**Homo sapiens C2orf76 – UPF0538 protein C2orf76**

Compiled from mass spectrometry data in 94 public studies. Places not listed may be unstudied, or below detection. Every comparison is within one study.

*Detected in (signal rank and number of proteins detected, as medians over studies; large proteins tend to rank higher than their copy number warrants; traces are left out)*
• HEK293 Flp-In cells  rank 1100 of 8400 (1 study)
• HMy2.C1R cells  rank 2600 of 7700 (1 study)
• telencephalic organoids  rank 2700 of 5900 (1 study)
• mobilized peripheral blood CD34+ cells  rank 3700 of 8300 (1 study)
• T-ALL cells  rank 3600 of 7500 (1 study)
• mammary epithelial and breast cancer cell lines  rank 2800 of 4300 (1 study)
• A375 cells  rank 3900 of 8000 (3 studies, 3600 to 5700)
• THP-1 macrophages  rank 3500 of 6300 (2 studies, 2400 to 4600)
• LNCaP cells  rank 3600 of 6600 (3 studies, 3300 to 4600)
• T47D cells  rank 3400 of 5800 (2 studies, 3200 to 3600)
• leukemic stem/progenitor cells  rank 4000 of 7800 (1 study)
• MCF7 cells  rank 4100 of 7600 (4 studies, 3900 to 5600)
• colon  rank 3300 of 4800 (1 study)
• PANC-1 cells  rank 4300 of 8200 (2 studies, 3700 to 4900)
• endothelial colony forming cells  rank 4400 of 8300 (1 study)
• microglia  rank 4100 of 7200 (1 study)
• Ishikawa cells  rank 4000 of 6800 (1 study)
• glioblastoma cells  rank 4100 of 7200 (1 study)
• melanoma cells  rank 4200 of 7400 (1 study)
• THP-1 cells  rank 4000 of 6500 (2 studies, 3200 to 4800)
• H1299 cells  rank 4300 of 7500 (2 studies, 3900 to 4800)
• HFFF-TERT fibroblasts (Homo sapiens with human cytomegalovirus)  rank 3800 of 5800 (1 study)
• AML cells  rank 4100 of 6600 (1 study)
• MOLT-4 cells  rank 4000 of 6100 (1 study)
• lymphoma cell lines  rank 4900 of 9100 (1 study)
• articular chondrocytes  rank 4400 of 7200 (1 study)
• K562 cells  rank 4500 of 7700 (2 studies, 4200 to 4900)
• skin fibroblasts  rank 4400 of 7300 (2 studies, 3200 to 5700)
• iPSC-derived astrocytes (Homo sapiens with JC polyomavirus)  rank 4500 of 7600 (1 study)
• BT-549 cells  rank 4500 of 7000 (1 study)
• Flp-In 293 cells  rank 4800 of 7700 (1 study)
• HUVEC  rank 5200 of 8900 (2 studies, 5100 to 5300)
• HCT116 cells  rank 5100 of 8700 (3 studies, 3600 to 5800)
• MM.1S cells  rank 4600 of 7000 (3 studies, 4000 to 4800)
• blood outgrowth endothelial cells  rank 5000 of 8300 (1 study)
• foreskin fibroblasts  rank 5300 of 9000 (1 study)
• MEG-01 cells  rank 4800 of 7400 (1 study)
• OPM-2 cells  rank 5000 of 8100 (1 study)
• U2OS cells  rank 5200 of 8700 (3 studies, 5200 to 5500)
• trophectoderm-like cells  rank 5200 of 8600 (1 study)
• HEK293T cells  rank 5200 of 8300 (6 studies, 3700 to 6200)
• induced neurons  rank 5100 of 8000 (2 studies, 3700 to 6400)
• embryoid bodies  rank 5400 of 9000 (1 study)
• liver endothelial cells  rank 5300 of 8400 (1 study)
• HMC3 cells  rank 5200 of 8200 (1 study)
• GSC456 glioblastoma stem cells  rank 4800 of 7000 (1 study)
• COR-L24 cells  rank 5300 of 8500 (1 study)
• HEK293 cells  rank 5200 of 8200 (5 studies, 3400 to 6300)
• renal proximal tubular epithelial cells  rank 5000 of 7500 (1 study)
• THP-1 macrophages (Homo sapiens with Vaccinia virus)  rank 4900 of 7200 (1 study)
• renal proximal tubular epithelial cells (Homo sapiens with BK polyomavirus)  rank 5000 of 7500 (1 study)
• cancer cell lines  rank 5000 of 7300 (1 study)
• OV81.2 cells  rank 4900 of 7200 (1 study)
• HT-29 cells  rank 5000 of 7500 (1 study)
• cardiac endothelial cells  rank 5400 of 8400 (1 study)
• A2780 cells  rank 5000 of 7300 (1 study)
• LP-1 cells  rank 5500 of 8100 (1 study)
• embryonic stem cells  rank 5900 of 9300 (2 studies, 5600 to 6300)
• A549 cells  rank 5600 of 8200 (3 studies, 1500 to 6100)
• MDA-MB-231 cells  rank 5600 of 8200 (2 studies, 4600 to 6500)
• aortic endothelial cells  rank 5800 of 8600 (1 study)
• ovarian tumor  rank 5900 of 8900 (1 study)
• SH-SY5Y cells  rank 6100 of 9400 (4 studies, 4700 to 6400)
• brain endothelial cells  rank 5900 of 8500 (1 study)
• MDA-MB-468 cells  rank 7100 of 11000 (1 study)

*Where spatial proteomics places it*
• cytosol  NCI-H1975 cells, HEK293 cells
• cytosol, including cytoskeleton  U251 cells

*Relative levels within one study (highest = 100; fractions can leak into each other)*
• haematopoietic and lymphoid cancer cell lines 100, autonomic ganglia cancer cell lines 60, skin cancer cell lines 56, bone cancer cell lines 54, down to biliary tract cancer cell lines 31
• LCC2 cells 100, HCC1569 cells 90, MCF7 cells 79, SK-BR-3 cells 70, down to HCC1937 cells 39
• T47D cells 100, HCC1419 cells 70, MCF7 cells 69, CAL-51 cells 69, down to SUM149PT cells 35

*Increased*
• osteogenic induction for 14 days vs growth medium (day 0), mock control cells, in human ASC/TERT1 adipose-derived mesenchymal stem cells carrying an empty vector: quantified only in mock day 14 (n=3)
• Inflachromene (5 days) vs untreated, in proliferative early-passage human IMR90 lung fibroblasts: 1.8x (n=3)
• hydrogen peroxide (2 h, lysed 24 h later) vs untreated, in proliferative early-passage human IMR90 lung fibroblasts: 1.6x (n=3)
• Ngn2-induced neurons (18 days) vs hiPSCs, in human hiPSC-derived Ngn2-induced neurons vs human hiPSCs: 2.8x (n=2)
• differentiation day 3 (72 h) vs proliferating myoblasts (day -1), in immortalized human KM155C25 skeletal muscle satellite cells: 1.4x (n=3)
• differentiation day 4 (96 h) vs proliferating myoblasts (day -1), in immortalized human KM155C25 skeletal muscle satellite cells: 1.7x (n=3)
• LNCaP prostate cancer cells vs benign RWPE-1 cells, both in MEM, in human LNCaP prostate cancer cells vs human RWPE-1 benign prostate epithelial cells: 3.7x (n=3)
• 10 nM R1881 vs ethanol vehicle, in human LNCaP cells grown in charcoal-stripped serum medium: 3x (n=3)
• STARD7 shRNA knockdown vs control shRNA, in human MCF7 breast cancer cells: 2.2x (n=3)
• long-term estrogen-deprived (LTED) cells in their own estrogen-free medium vs parental cells in normal medium, in human MCF7 breast cancer cells: 1.5x (n=3)
• long-term estrogen deprivation vs parental regular medium, in human MCF7 breast cancer cells: 1.5x (n=3)
• day 18 vs day 0 of neuronal induction, 3D culture, in human ReNcell neural stem cells differentiated into neurons: 1.4x (n=2)
• PMA-differentiated M0 macrophages vs undifferentiated THP-1 monocytes, in PMA-differentiated human THP-1 macrophages vs human THP-1 cells: 1.7x (n=3)
• temozolomide for 6 days vs untreated, in human U251 glioblastoma cells under continuous temozolomide treatment: 1.6x (n=5)

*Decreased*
• ancestral SARS-CoV-2 (7 days) vs UV-inactivated ancestral virus, in human Calu-3 lung adenocarcinoma cells: 1.4x (n=3)
• ancestral SARS-CoV-2 (7 days) vs not infected, in human Calu-3 lung adenocarcinoma cells: 1.4x (n=3)
• alpha variant SARS-CoV-2 (7 days) vs not infected, in human Calu-3 lung adenocarcinoma cells: 1.6x (n=3)
• embryoid bodies vs iPSCs, in embryoid bodies differentiated from human hi12 iPSCs vs human hi12 induced pluripotent stem cells: 1.5x (n=3)
• indisulam (24 h) vs DMSO, in human HCT116 cells: 2.2x (n=6)
• day 7 of differentiation vs day 0 iPSCs, in human Ff-I01 iPSCs differentiated into hepatocyte-like cells in 2D culture: 1.5x (n=3)
• day 11 of differentiation vs day 0 iPSCs, in human Ff-I01 iPSCs differentiated into hepatocyte-like cells in 2D culture: 1.5x (n=3)
• day 13 of differentiation vs day 0 iPSCs, in human Ff-I01 iPSCs differentiated into hepatocyte-like cells in 2D culture: 1.6x (n=3)
• day 17 of differentiation vs day 0 iPSCs, in human Ff-I01 iPSCs differentiated into hepatocyte-like cells in 2D culture: 4.1x (n=2)
• day 21 of differentiation vs day 0 iPSCs, in human Ff-I01 iPSCs differentiated into hepatocyte-like cells in 2D culture: 2.5x (n=3)
• olaparib plus abiraterone vs olaparib alone (24 h), in patient-derived organoids from metastatic prostate cancer (line B110L): 1.7x (n=2)
• KSFM vs MEM culture medium in RWPE-1 cells, in human RWPE-1 benign prostate epithelial cells: 2.5x (n=3)
• 10 µM TBBPA vs DMSO (8 days), in in vitro differentiated human SGBS adipocytes: 1.7x (n=4)
• 10 µM TCBPA vs DMSO (8 days), in in vitro differentiated human SGBS adipocytes: 1.7x (n=4)
• 500 nM decitabine vs untreated, in human SKOV3-IP1 ovarian cancer cells: quantified only in control (n=3)

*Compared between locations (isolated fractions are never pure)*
• nucleus vs cytosol, resting cells, in Homo sapiens CD4+ T cells: 2.7x lower (n=3)
• membrane/organelle fraction vs cytosol, resting cells, in Homo sapiens CD4+ T cells: 2.9x lower (n=3)